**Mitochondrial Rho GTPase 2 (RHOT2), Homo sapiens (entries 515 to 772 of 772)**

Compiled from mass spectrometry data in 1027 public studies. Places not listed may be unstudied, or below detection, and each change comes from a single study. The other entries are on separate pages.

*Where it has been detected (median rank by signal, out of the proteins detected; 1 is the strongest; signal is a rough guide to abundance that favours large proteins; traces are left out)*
* synovial membrane — rank 3300 of 7000 (1 study)
* neuroblastoma cells — rank 2500 of 3800 (1 study)
* pancreatic stellate cells — rank 2600 of 4200 (1 study)
* synovial fibroblasts — rank 3100 of 6000 (1 study)
* breast — rank 3300 of 6600 (2 studies, 3100 to 3400)
* HGEK-16 gingival keratinocytes (Homo sapiens with Aggregatibacter aphrophilus with Aggregatibacter actinomycetemcomitans) — rank 2300 of 3300 (1 study)
* umbilical vein endothelial cells — rank 3100 of 5900 (3 studies, 2100 to 4100)
* jejunal mucosa — rank 3200 of 6400 (1 study)
* ChiPS4 cells — rank 2500 of 3900 (1 study)
* pancreatic tumor — rank 3700 of 8200 (2 studies, 3500 to 3800)
* neutrophils — rank 2900 of 5000 (1 study)
* A2780 cells — rank 3500 of 7300 (3 studies, 3000 to 5100)
* hTERT RPE-1 cells — rank 3400 of 7100 (3 studies, 1900 to 3400)
* activated CD4+ T cells — rank 2400 of 3400 (1 study)
* renal proximal tubular epithelial cells (Homo sapiens with BK polyomavirus) — rank 3500 of 7500 (1 study)
* nasal epithelium ALI culture (Homo sapiens with Severe acute respiratory syndrome coronavirus 2) — rank 2700 of 4300 (1 study)
* skull bone marrow — rank 2700 of 4300 (1 study)
* Flp-In 293 cells — rank 3600 of 7700 (1 study)
* OECM-1 cells — rank 3300 of 6700 (1 study)
* nasal epithelium ALI culture — rank 2700 of 4300 (1 study)
* Ishikawa cells — rank 3000 of 5400 (2 studies, 2200 to 3800)
* cancer cell lines — rank 3400 of 6900 (2 studies, 3300 to 3500)
* articular chondrocytes — rank 3500 of 7200 (1 study)
* monocyte-derived mature dendritic cells (Homo sapiens with Human alphaherpesvirus 2) — rank 2600 of 3900 (1 study)
* Huh7 xenograft tumor (Homo sapiens with Mus musculus) — rank 2800 of 4400 (1 study)
* UM-UC-3 cells — rank 3000 of 5200 (1 study)
* HK-2 cells (Homo sapiens with Severe acute respiratory syndrome coronavirus 2) — rank 2700 of 4300 (1 study)
* parietal cortex — rank 2500 of 3700 (1 study)
* substantia nigra — rank 3000 of 5000 (2 studies, 2800 to 3200)
* CaOV3 cells — rank 3000 of 5000 (1 study)
* NIH:OVCAR-3 cells — rank 3000 of 4900 (1 study)
* Ewing sarcoma cells — rank 3600 of 7300 (1 study)
* HEK293A cells — rank 2800 of 4400 (1 study)
* tonsil — rank 3000 of 5000 (1 study)
* SCC13 cells — rank 2800 of 4400 (1 study)
* CD4+CCR6+ T cells — rank 3000 of 5000 (1 study)
* BT40 cells — rank 2900 of 4600 (1 study)
* SEM cells — rank 3900 of 8100 (1 study)
* WM239A cells — rank 3600 of 7200 (1 study)
* LNCaP AI cells — rank 3600 of 6700 (1 study)
* lung — rank 3300 of 5800 (5 studies, 2300 to 3700)
* HLE-B3 cells — rank 3000 of 4600 (1 study)
* H4 cells — rank 3100 of 5100 (1 study)
* luminal progenitor cells — rank 3300 of 5800 (1 study)
* intracellular in epithelial cells (Pseudomonas aeruginosa with Homo sapiens) — rank 2900 of 4200 (1 study)
* MOLT-4 cells — rank 3300 of 5600 (2 studies, 3000 to 3500)
* KM12L4a cells — rank 3300 of 5600 (1 study)
* urinary bladder — rank 3000 of 4600 (1 study)
* BT-549 cells — rank 3800 of 7200 (2 studies, 3400 to 4200)
* cervical squamous cell carcinoma cells — rank 3600 of 6300 (1 study)
* perirhinal cortex — rank 3100 of 4900 (1 study)
* giant cell tumor of bone cells — rank 3800 of 7000 (1 study)
* cortical organoids — rank 3500 of 6100 (1 study)
* 143B cells — rank 3100 of 4500 (1 study)
* IGROV1 cells — rank 3300 of 5200 (1 study)
* prefrontal cortex — rank 4200 of 8500 (1 study)
* iPSC-derived midbrain dopaminergic neurons — rank 3800 of 6800 (2 studies, 3600 to 3900)
* gingival fibroblasts (Homo sapiens with Human alphaherpesvirus 1) — rank 3300 of 5200 (1 study)
* TEX cells — rank 3800 of 6800 (1 study)
* dentate gyrus — rank 3200 of 4900 (1 study)
* HaCaT cells (Homo sapiens with Human alphaherpesvirus 1) — rank 3500 of 5800 (1 study)
* aortic smooth muscle cells — rank 3400 of 5300 (1 study)
* hippocampal graft (Homo sapiens with Mus musculus) — rank 4100 of 7600 (1 study)
* JeKo-1 cells — rank 3500 of 5500 (1 study)
* Huh7 cells (Homo sapiens with SARS coronavirus) — rank 3800 of 6500 (1 study)
* SK-MEL-239 cells — rank 3200 of 4700 (1 study)
* RCC4 cells — rank 3800 of 6300 (1 study)
* jejunal enteroids — rank 3900 of 6700 (1 study)
* ovarian clear cell carcinoma cells — rank 3700 of 6100 (1 study)
* SET-2 cells — rank 3700 of 5900 (1 study)
* fibroblasts (Homo sapiens with Murine respirovirus) — rank 4100 of 7300 (1 study)
* OVSAHO cells — rank 3400 of 5000 (1 study)
* Ramos cells — rank 4000 of 6600 (3 studies, 1700 to 4200)
* lymphoma cell lines — rank 4700 of 9100 (1 study)
* liver spheroids — rank 3800 of 5900 (1 study)
* soleus muscle — rank 3800 of 5800 (1 study)
* osteosarcoma cells — rank 4200 of 7100 (1 study)
* pancreatic stroma — rank 3700 of 5300 (1 study)
* bone marrow mesenchymal stem cells — rank 4200 of 7100 (1 study)
* pancreatic neuroendocrine neoplasm — rank 4200 of 7000 (1 study)
* double-positive cells — rank 3900 of 5800 (1 study)
* 2-cell embryo — rank 4000 of 6100 (1 study)
* embryoid bodies — rank 4300 of 7200 (1 study)
* anterior lens capsule — rank 3800 of 5500 (1 study)
* melanoma — rank 4400 of 7300 (3 studies, 3200 to 4900)
* neurons — rank 3900 of 5800 (1 study)
* iPSC-derived dopaminergic neurons — rank 4900 of 8800 (1 study)
* OCI-Ly1 cells — rank 4700 of 7900 (1 study)
* colon cancer cells — rank 4100 of 6100 (1 study)
* foreskin fibroblasts — rank 4600 of 7200 (1 study)
* HFFF2 cells (Homo sapiens with Human betaherpesvirus 5) — rank 4500 of 6800 (1 study)
* osteoblasts — rank 4700 of 7100 (1 study)
* iPSC-derived retinal pigment epithelium — rank 5200 of 7600 (1 study)

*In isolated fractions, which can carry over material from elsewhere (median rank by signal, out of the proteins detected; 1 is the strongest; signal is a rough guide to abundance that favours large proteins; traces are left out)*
* SH-SY5Y cells, mitochondria — rank 100 of 3000 (1 study)
* U2OS cells, mitochondria — rank 120 of 2100 (1 study)
* P493-6 cells, membranes — rank 160 of 2700 (1 study)
* K562 cells, mitochondria — rank 190 of 3100 (1 study)
* HCT116 cells, mitochondria — rank 230 of 2700 (1 study)
* SHEP21N cells, membranes — rank 310 of 3200 (1 study)
* PNT2 cells, membranes — rank 300 of 3000 (1 study)
* U2OS cells, mitochondrial membranes — rank 330 of 3600 (1 study)
* SK-N-AS cells, plasma membrane — rank 360 of 4400 (1 study)
* MDA-MB-231 cells, mitochondria — rank 250 of 2100 (1 study)
* T47D cells, mitochondria — rank 250 of 2100 (1 study)
* HAP1 cells, mitochondria — rank 310 of 2700 (1 study)
* NCI-H358 tumoroids, extracellular matrix extract — rank 310 of 2500 (1 study)
* retinal pigment epithelium, mitochondria-enriched fraction — rank 430 of 4100 (1 study)
* amniotic fluid, extracellular vesicles — rank 430 of 3400 (1 study)
* HepG2 cells, mitochondria — rank 320 of 1700 (1 study)
* SK-BR-3 cells, membranes — rank 390 of 2500 (1 study)
* MCF-12F cells, mitochondria — rank 360 of 2100 (1 study)
* SK-N-BE(2)-C cells, plasma membrane — rank 610 of 4900 (1 study)
* HEK293 cells, mitochondria — rank 490 of 3100 (6 studies, 330 to 1000)
* U2OS cells, mitochondria-enriched membranes — rank 610 of 3900 (1 study)
* Caco-2 cells, membranes — rank 510 of 2600 (1 study)
* lung adenocarcinoma cell lines, membranes — rank 490 of 2200 (1 study)
* U2OS cells, chromatin — rank 600 of 3100 (1 study)
* SH-SY5Y cells, plasma membrane — rank 750 of 4600 (1 study)
* neuroblastoma xenograft, plasma membrane — rank 760 of 4300 (1 study)
* glioblastoma cells, mitochondria-associated membranes — rank 1100 of 7500 (1 study)
* Kelly cells, plasma membrane — rank 730 of 3400 (1 study)
* rhabdomyosarcoma cells, membranes — rank 880 of 4500 (1 study)
* HEK293T cells, mitochondria — rank 700 of 2800 (3 studies, 440 to 710)
* KE-37 cells, centrosomes — rank 730 of 3000 (1 study)
* K562 cells, mitochondria insoluble fraction — rank 720 of 2700 (1 study)
* N/TERT keratinocytes, cell surface — rank 740 of 2800 (1 study)
* K562 cells, lysosomes — rank 850 of 3700 (1 study)
* HEK293T cells, lysosomes — rank 720 of 2600 (1 study)
* iPSC-derived cardiac fibroblast matrix, decellularized extracellular matrix — rank 1100 of 5700 (1 study)
* IMR-5 cells, plasma membrane — rank 950 of 4500 (1 study)
* NCCIT cells, membranes — rank 870 of 3400 (1 study)
* LNCaP cells, extracellular vesicles — rank 1000 of 3800 (1 study)
* RPE1 cells, chromatin — rank 1100 of 4600 (1 study)
* NLF cells, plasma membrane — rank 1100 of 4300 (1 study)
* induced pluripotent stem cells, mitochondria-enriched membranes — rank 970 of 3300 (1 study)
* fibroblasts, organelles — rank 1400 of 6700 (1 study)
* K562 cells, lysosomal insoluble fraction — rank 1100 of 3600 (1 study)
* NBL-S cells, plasma membrane — rank 1300 of 4800 (1 study)
* IMR-90 cells, insoluble fraction — rank 1600 of 7300 (1 study)
* fibroblasts, organelles (Homo sapiens with Murine respirovirus) — rank 1500 of 6700 (1 study)
* foreskin fibroblasts, nucleus — rank 1300 of 4500 (1 study)
* metastatic melanoma tissue, extracellular vesicles — rank 1500 of 6000 (1 study)
* fibroblasts, nucleus — rank 1900 of 6600 (1 study)
* engineered vascular tissue, ECM-enriched extract (guanidine) — rank 2100 of 7800 (1 study)
* fibroblasts, nucleus (Homo sapiens with Murine respirovirus) — rank 1900 of 6600 (1 study)
* angular gyrus, sarkosyl-insoluble fraction — rank 2100 of 7500 (1 study)
* engineered vascular tissue, soluble extract — rank 2200 of 8100 (1 study)

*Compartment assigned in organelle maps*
* mitochondrion — NCI-H1568 cells, NCI-H1975 cells, NCI-H2009 cells, NCI-H727 cells, Flp-In 293 cells, MRC-5 cells, fibroblasts, U2OS cells, liver, HEK293 cells, SGBS adipocytes, THP-1 cells, iNeurons, iPSC-CMs, A549 cells

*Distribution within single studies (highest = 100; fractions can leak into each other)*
* HCC2157 cells 100, MDA-MB-453 cells 70, SUM185PE cells 49, BT-549 cells 43, down to HCC1937 cells 38
* BEL-1 cells cell surface 100, BV-173 cells cell surface 79, RS4;11 cells cell surface 70, TOM-1 cells cell surface 64, down to SUP-B15 cells cell surface 36
* HL-60 cells 100, SD-1 cells 56, MV4-11 cells 55, OCI-AML3 cells 55, down to SET-2 cells 15
* A375 cells 100, SK-MEL-1 cells 70, RPMI-7951 cells 53, G-361 cells 51, down to SH-4 cells 34
* SU.86.86 cells 100, TT cells 56, KYSE-270 cells 49, COR-L24 cells 30
* fractions of trophectoderm stem cells: nanovesicles 100, whole 26
* SK-N-AS cells 100, CAL-33 cells 91, HEK293T cells 54, Jurkat cells 45
* RPE1 cells 100, U2OS cells 86, HEK293T cells 61, HCT116 cells 46
* HepG2 cells 100, HLE cells 62, HLF cells 62, PH5CH hepatocytes 61, down to SNU-182 cells 32
* K562 cells 100, MCF7 cells 76, SK-MEL-2 cells 62, Jurkat cells 48, down to LPS141 cells 33
* SW1990 cells 100, AsPC-1 cells 99, MIA PaCa-2 cells 85, Panc 10.05 cells 58, down to PANC-1 cells 52
* HepG2 cells 100, PH5CM-LTb1 cells 63, HLE cells 62, HLF cells 61, down to SNU-182 cells 32
* astrocytes 100, GIN28 cells 81, GIN8 cells 53, GIN31 cells 33
* KURAMOCHI cells 100, JHOC-5 cells 73, SK-OV-3 cells 70, CaOV3 cells 57, down to ES-2 cells 37
* K562 cells 100, NOMO-1 cells 53, MOLM-16 cells 41
* fractions of HEK293T cells: REEP5-positive ER membrane vesicles 100, whole 36, microsomes 30

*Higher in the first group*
* rosiglitazone vs solvent control — adipocytes differentiated in culture from stromal vascular fraction cells of human subcutaneous adipose tissue — 1.8-fold (n=7)
* MFN2-FLAG re-expression vs MFN2 knockout — human HEK293 cells — 1.5-fold (n=5)
* MG132 vs DMSO in complete medium — human HEK293T cells — 2.1-fold (n=4)
* MG132 vs DMSO in cysteine-free medium — human HEK293T cells — 2.4-fold (n=4)
* LYSET knockout vs wild type — lysosomes purified from human HEK293T cells — 3.3-fold (n=3)
* narciclasine (24 h) vs DMSO — human HMC3 microglial cells — 1.5-fold (n=3)
* Torin2 (24 h) vs DMSO — human HMC3 microglial cells — 1.7-fold (n=3)
* ATG12 knockout vs wild type — day-12 induced neurons derived from human H9 embryonic stem cells — 1.6-fold (n=3)
* 9 days of differentiation vs undifferentiated iPSCs — human iPSC-derived NGN2-induced glial-free excitatory neurons (igNeurons) differentiated from iPSCs — 3.5-fold (n=3)
* day 40 neurons vs undifferentiated iPSCs — human iPSC-derived NGN2-induced glial-free excitatory neurons (igNeurons) differentiated from iPSCs — 3.6-fold (n=3)
* iPSC 201B7 vs parental dermal fibroblasts — human induced pluripotent stem cells 201B7 vs human dermal fibroblasts HDF1388 in culture — 1.6-fold (n=3)
* day 60 vs day 5 of maturation, wild type — human iPSC-derived cardiomyocytes — 2.7-fold (n=3)
* day 60 vs day 5 of maturation, cTnC D65A mutant — human iPSC-derived cardiomyocytes — 2-fold (n=3)
* day 5 vs day 3 of doxycycline-induced NGN3 differentiation — human NGN3-inducible iPSC-derived neurons (NGN3m line) differentiated in culture — 2-fold (n=3)
* day 13 of differentiation vs day 0 iPSCs — human Ff-I01 iPSCs differentiated into hepatocyte-like cells in 2D culture — 1.3-fold (n=3)
* day 17 of differentiation vs day 0 iPSCs — human Ff-I01 iPSCs differentiated into hepatocyte-like cells in 2D culture — 2.9-fold (n=2)
* day 21 of differentiation vs day 0 iPSCs — human Ff-I01 iPSCs differentiated into hepatocyte-like cells in 2D culture — 1.9-fold (n=3)
* PMA vs untreated, in SNORD127-inactivated cells — human K562 cells with SNORD127 gene inactivated — 1.5-fold (n=3)
* 500 nM brequinar (7 days) vs DMSO — human PaTu-8902 pancreatic cancer cells — 1.4-fold (n=3)
* 5 uM brequinar (24 h) vs DMSO — human PaTu-8988T pancreatic cancer cells — 1.4-fold (n=3)
* retinoic acid in 10% FBS for 6 days vs undifferentiated — human SH-SY5Y neuroblastoma cells — 1.8-fold (n=3)
* Semliki Forest virus infection vs mock — human THP-1 cells — 1.6-fold (n=4)
* PMA-differentiated M0 macrophages vs undifferentiated THP-1 monocytes — PMA-differentiated human THP-1 macrophages vs human THP-1 cells — 2-fold (n=3)

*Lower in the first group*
* RTCB knockout vs non-targeting control, both pre-treated with interferon alpha — human A549 lung adenocarcinoma cells pre-treated with interferon alpha — quantified only in NTC control (n=4)
* SARS-CoV-2 infection vs mock, both vehicle-treated — primary normal human bronchial epithelial cells (NHBE) grown in culture — 1.5-fold (n=6)
* BT-549 triple-negative breast cancer cells vs non-tumorigenic MCF-10A cells — human BT-549 breast cancer cells vs human MCF-10A breast epithelial cells — 1.6-fold (n=9)
* hESC-macrophage engraftment vs no macrophages, day 3 — engineered cardiac microtissues from human embryonic stem cell-derived cardiomyocytes and fibroblasts — 1.7-fold (n=7)
* day 120 vs day 0 of differentiation — human cerebral organoids derived from stem cells — 1.6-fold (n=4)
* cortical organoids (IDMA medium) vs undifferentiated iPSCs — 10-week cortical organoids differentiated from human induced pluripotent stem cells vs human induced pluripotent stem cells (UCLiOO017-A-1 line) — 4.3-fold (n=3)
* cortical organoids (BrainPhys medium) vs undifferentiated iPSCs — 10-week cortical organoids differentiated from human induced pluripotent stem cells vs human induced pluripotent stem cells (UCLiOO017-A-1 line) — 2.9-fold (n=3)
* indisulam (24 h) vs DMSO — human HCT116 cells — 1.6-fold (n=6)
* MFN2 knockout vs wild type — human HEK293 cells — 1.6-fold (n=5)
* chronic heat stress 39 °C for 1 day vs 37 °C, wild type — human HEK293T cells — 2.3-fold (n=3)
* chronic heat stress 39 °C for 4 days vs 37 °C, wild type — human HEK293T cells — 1.9-fold (n=3)
* chronic heat stress 39 °C for 1 day vs 37 °C, Hsp90α knockout — human HEK293T cells — 1.9-fold (n=3)
* chronic heat stress 39 °C for 4 days vs 37 °C, Hsp90α knockout — human HEK293T cells — 2.7-fold (n=3); this study has 2 more such comparisons
* day 7 vs day 0 of differentiation — human imBMEP-A immortalized bone marrow erythroid progenitor cells — 2.1-fold (n=8)
* Ngn2-induced neurons (18 days) vs hiPSCs — human hiPSC-derived Ngn2-induced neurons vs human hiPSCs — 2.1-fold (n=2)
* FAM134C-GFP rescue vs double knockout without rescue — human H9 embryonic stem cell-derived induced neurons at day 12 of differentiation — 1.3-fold (n=3)
* day 3 vs day 0 of doxycycline-induced NGN3 differentiation — human NGN3-inducible iPSC-derived neurons (NGN3m line) differentiated in culture — 1.9-fold (n=3)
* chronic BRAF-inhibitor resistant vs parental, both DMSO-treated — human K029A melanoma cells — 1.3-fold (n=3)
* MYLIP knockdown vs non-targeting control — lysosomes isolated by Lyso-IP from human K562 CRISPRi cells (total lysosomal extract) — 1.4-fold (n=3)
* MALAT1 knockdown vs negative control — human LM3 hepatocellular carcinoma cells — 1.7-fold (n=3)
* MDA-MB-231 triple-negative breast cancer cells vs non-tumorigenic MCF-10A cells — human MDA-MB-231 breast cancer cells vs human MCF-10A breast epithelial cells — 1.6-fold (n=9)
* E14 (1 µM, 18 h) vs DMSO — human MM.1S multiple myeloma cells — 1.7-fold (n=4)
* COX4I1 sgRNA vs control sgRNA — mitochondria isolated from human MOLM-13 Cas9-expressing leukemia cells — 1.4-fold (n=3)
* PC3 prostate cancer cells vs benign RWPE-1 cells, both in MEM — human PC3 prostate cancer cells vs human RWPE-1 benign prostate epithelial cells — 1.6-fold (n=3)
* JNJ-64619178 plus indisulam (96 h) vs DMSO — human PSN1 pancreatic cancer cells — 1.6-fold (n=8)
* differentiated vs undifferentiated, wild type — human SH-SY5Y neuroblastoma cells — 1.6-fold (n=3)

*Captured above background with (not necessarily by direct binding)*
* p62 pull-down vs IgG control, untreated cells — anti-p62 immunoprecipitates from human A549 cells vs IgG control immunoprecipitates from human A549 cells — 3.7-fold (n=4)
* FLAG-PLIN5 pull-down vs FLAG-β-Gal pull-down — anti-FLAG pull-downs from human AC16 cardiomyocytes — quantified only in PLIN5 wt IP (n=3)
* 3xFLAG-AMBRA1 pull-down vs 3xFLAG alone — anti-FLAG pull-downs from human BT-12 atypical teratoid rhabdoid tumor cells — 2.2-fold (n=5)
* 3xFLAG-AMBRA1 pull-down vs 3xFLAG alone — anti-FLAG pull-downs from human BT-16 atypical teratoid rhabdoid tumor cells — 2.1-fold (n=5)
* PHB2-BirA*-Flag pull-down vs BirA*-Flag alone — streptavidin pull-downs from human cultured cells expressing BirA*-Flag fusions — 3.5-fold (n=3)
* PLK1-3HA pull-down vs control pull-down — anti-HA pull-downs from human cultured cells arrested in mitosis with nocodazole and treated with BI-2536 — 4.4-fold (n=6)
* ADAR1 p110 EAA mutant bait vs GFP control bait, no interferon — tagged-bait pull-downs from human Flp-In T-REx 293 cells — 3.1-fold (n=3)
* ADAR1 p150 EAA mutant bait vs GFP control bait, no interferon — tagged-bait pull-downs from human Flp-In T-REx 293 cells — 2.1-fold (n=3)
* wild-type iRhom2-3xHA pull-down vs GFP control — anti-HA immunoprecipitates from human HEK293 cells stably expressing GFP or HA-tagged mouse iRhom2 — 4.5-fold (n=3)
* wild-type GCase pull-down vs empty vector control — anti-FLAG pull-downs from human Flp-In T-REx HEK293 cells inducibly expressing V5-FLAG-tagged GCase or empty vector — 6.1-fold (n=2)
* E326K GCase pull-down vs empty vector control — anti-FLAG pull-downs from human Flp-In T-REx HEK293 cells inducibly expressing V5-FLAG-tagged GCase or empty vector — 5.3-fold (n=2)
* L444P GCase pull-down vs empty vector control — anti-FLAG pull-downs from human Flp-In T-REx HEK293 cells inducibly expressing V5-FLAG-tagged GCase or empty vector — 5.6-fold (n=2)
* SLC12A6 pull-down vs GFP-SH control pull-down — Strep-Tactin pull-downs from human HEK293 cells with doxycycline-induced tagged protein expression — 7.8-fold (n=2)
* SLC6A8 wild-type pull-down vs GFP alone — Strep-Tactin pull-downs from human HEK293 Jump-In cells expressing Strep-HA tagged bait — 14-fold (n=2)
* FLAG-TOM20 pull-down vs control pull-down — anti-FLAG pull-downs of mitochondria from human HEK293 Flp-In T-REx cells — 14-fold (n=4)
* anti-SSBP1 antibody vs control IgG — antibody-guided proximity-labeling pull-downs from human HEK293T cells — 9.3-fold (n=3)
* anti-TOMM20 antibody vs control IgG — antibody-guided proximity-labeling pull-downs from human HEK293T cells — 8-fold (n=3)
* FAM134B BiCAP pull-down vs control vector pull-down, both with Torin 1 — anti-GFP BiCAP pull-downs from human HEK293T cells co-expressing V1 and V2 constructs — 2.5-fold (n=3)
* Af1521 beads vs empty beads, with wild-type PARP14 expressed — Af1521 macrodomain pull-downs from human HEK293T cells expressing YFP-PARP14 vs empty control-bead pull-downs from human HEK293T cells expressing YFP-PARP14 — quantified only in WT Af1521 (n=5, technical repeats)
* EGFP-SEPT6 with RID-CA pull-down vs empty vector control — anti-EGFP pull-downs from human HEK293T cells — quantified only in SEPT6 + RID-CA (n=3)
* TOMM22-FLAG pull-down vs empty vector pull-down — anti-FLAG pull-downs from mitochondria of human HEK293T cells — 6.8-fold (n=4)
* TOMM22-FLAG pull-down vs empty vector pull-down, both after tBu-PhoX crosslinking — anti-FLAG pull-downs from mitochondria of human HEK293T cells — 20-fold (n=5)
* BBS6-GFP pull-down vs GFP alone — anti-GFP pull-downs from human HEK293T cells transfected with GFP constructs — quantified only in BBS6 bait (n=4)
* AFG3L2-His pull-down vs cells without His-tagged bait — anti-His pull-downs from human HEK293T Flp-In T-REx cells after DSP cross-linking and digitonin lysis — 2.6-fold (n=4)
* AFG3L2 E408Q-His pull-down vs cells without His-tagged bait — anti-His pull-downs from human HEK293T Flp-In T-REx cells after DSP cross-linking and digitonin lysis — 2.6-fold (n=4)
* ATG7(2) pull-down vs empty vector pull-down — anti-FLAG pull-downs from human Huh7 cells — 3.2-fold (n=3)
* ATG7(2) pull-down vs uninduced control pull-down — anti-FLAG pull-downs from human Huh7 cells — 2.3-fold (n=3)
* wild-type envelope pull-down vs control pull-down — anti-FLAG pull-downs from human Huh7 cells expressing FLAG-tagged dengue virus envelope protein — 7.8-fold (n=3)
* EV RNA-tagged pull-down vs control, 1 h co-incubation — RNA-binding protein pull-downs from human Jurkat T cells co-incubated with EVs from RBE cells — 2.2-fold (n=3)
* TRIM24 pull-down vs IgG — RIME pull-downs from human MCF-7 cells — quantified only in MCF-7 TRIM24 (n=4)
* HA-FLAG-CCNF pull-down vs HA-FLAG-TBC1D7 pull-down — anti-HA pull-downs from human SH-SY5Y cells stably expressing HA-FLAG-tagged proteins — quantified only in CCNF bait (n=3)
* GFP-FAM134B pull-down vs GFP alone — anti-GFP pull-downs from human U2OS cells — quantified only in FAM134B DMSO (n=3)
* APEX2-ULK1-K46I vs APEX2 alone, both tethered to mitochondria — APEX2 proximity-labelling streptavidin pull-downs from human U2OS Flp-In T-REx cells expressing mitochondria-anchored FRB-FIS1 — 6-fold (n=3)

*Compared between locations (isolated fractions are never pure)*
* embryonal carcinoma cells vs foreskin fibroblasts — Homo sapiens — quantified only in EC cells (n=3)
* membrane/organelle fraction vs cytosol, resting cells — Homo sapiens CD4+ T cells — 5.2-fold higher (n=3)
* cultured fibroblasts vs cultured keratinocytes — Homo sapiens — 2.3-fold lower (n=5)
* embryonic stem cells vs foreskin fibroblasts — Homo sapiens — quantified only in hESCs (n=3)
* nuclear vs cytoplasmic fraction, mock-infected — Homo sapiens foreskin fibroblasts — 2.1-fold higher (n=3)
* nuclear fraction vs cytoplasmic fraction — Homo sapiens HEK293F cells — 6.2-fold higher (n=4)
* HepG2 cells vs PH5CH hepatocytes — Homo sapiens — 1.6-fold higher (n=3)
* KURAMOCHI vs OVSAHO cells — Homo sapiens — 2.7-fold higher (n=6)
* KURAMOCHI vs NIHOVCAR3 cells — Homo sapiens — 1.8-fold higher (n=6)
* KURAMOCHI vs CAOV3 cells — Homo sapiens — 1.7-fold higher (n=6)
* liver sinusoidal endothelial cells vs hepatocytes — Homo sapiens — 3.4-fold lower (n=3)
* MCF-7 vs HEK293 cells — Homo sapiens — 2.2-fold higher (n=3)